# Amuc_0724 – Glucan endo-1,3-beta-D-glucosidase in Akkermansia muciniphila [B2UQ26]

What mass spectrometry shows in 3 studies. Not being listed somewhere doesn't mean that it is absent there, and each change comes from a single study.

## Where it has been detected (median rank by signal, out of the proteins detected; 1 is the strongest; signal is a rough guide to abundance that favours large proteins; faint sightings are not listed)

- cultured cells; #370 of 1100 (2 studies, 260 to 480)
- feces (Mus musculus with Bacteroides caecimuris with Akkermansia muciniphila); #2300 of 3900 (1 study)

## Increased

- feces of gnotobiotic mice colonized with Bacteroides caecimuris; added Akkermansia muciniphila vs Bacteroides caecimuris alone, in control mice: quantified only in wild type, +Akkermansia (n=6)
- feces of gnotobiotic mice colonized with Bacteroides caecimuris; added Akkermansia muciniphila vs Bacteroides caecimuris alone, in Hsp60-deleted mice: quantified only in Hsp60 deletion, +Akkermansia (n=6)